PRRG1, Transmembrane gamma-carboxyglutamic acid protein 1 in Homo sapiens

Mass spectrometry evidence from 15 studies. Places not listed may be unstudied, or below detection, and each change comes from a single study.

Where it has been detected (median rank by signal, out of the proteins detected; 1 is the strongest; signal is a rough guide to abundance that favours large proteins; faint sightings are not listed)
• cerebrospinal fluid  no. 940 of 1300 (3 studies, 150 to 960)
• LNCaP AI cells  no. 4100 of 6700 (1 study)
• MRC-5 cells  no. 4100 of 5900 (1 study)
• jejunal enteroids  no. 4400 of 6700 (1 study)
• HEK293 cells  no. 6100 of 11000 (1 study)

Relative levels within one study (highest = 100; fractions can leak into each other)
• HCC1569 cells 100, BT-549 cells 64, HCC1954 cells 58, HCC1937 cells 57, down to HCC70 cells 27
• HCC1937 cells 100, HCC2157 cells 89, BT-549 cells 59, SUM185PE cells 52, down to MDA-MB-453 cells 31

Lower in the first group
• subarachnoid hemorrhage vs control, in cerebrospinal fluid from human patients: 2.4× (n=4)
• day 1 vs day 0 of neuronal differentiation, in H9 human embryonic stem cells differentiating into induced neurons by NGN2 induction: 1.4× (n=2)
• day 2 vs day 0 of neuronal differentiation, in H9 human embryonic stem cells differentiating into induced neurons by NGN2 induction: 1.6× (n=2)
• day 6 vs day 0 of neuronal differentiation, in H9 human embryonic stem cells differentiating into induced neurons by NGN2 induction: 1.3× (n=2)
• day 10 vs day 0 of neuronal differentiation, in H9 human embryonic stem cells differentiating into induced neurons by NGN2 induction: 1.3× (n=2)
• day 12 vs day 0 of neuronal differentiation, in H9 human embryonic stem cells differentiating into induced neurons by NGN2 induction: 1.5× (n=2)
• 10 µM TBBPA vs DMSO (8 days), in in vitro differentiated human SGBS adipocytes: quantified only in DMSO 8 days (n=4)
• 10 µM TCBPA vs DMSO (8 days), in in vitro differentiated human SGBS adipocytes: 2.6× (n=4)

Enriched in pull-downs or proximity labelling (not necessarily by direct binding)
• miniTurbo-NEDD4-1 proximity labeling vs miniTurbo alone, in streptavidin pull-downs of biotinylated proteins from human T-REx Flp-In HEK293 cells expressing Flag-miniTurbo: quantified only in NEDD4-1 bait (n=2)

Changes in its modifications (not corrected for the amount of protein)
• S158 phosphorylation (O14668): Prostetin (250 nM, 1 h) vs DMSO, both stimulated with bFGF, in human D425 medulloblastoma cells: 1.9× higher (n=3)
• S164 phosphorylation (O14668): 10% serum (10 min) vs untreated, in human ML-1 cells: 1.9× lower (n=4)